## CL 40:8_44:12

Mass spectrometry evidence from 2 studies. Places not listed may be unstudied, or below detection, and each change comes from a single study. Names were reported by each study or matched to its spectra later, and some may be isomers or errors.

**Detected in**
- skeletal muscle (Mus musculus): 1 study

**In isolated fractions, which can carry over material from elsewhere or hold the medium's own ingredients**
- heart, mitochondria (Mus musculus): 1 study

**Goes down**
- Fads2 knockout vs wild type — skeletal muscle of 8-10 week old male C57BL/6J mice — 3.7× (n=3)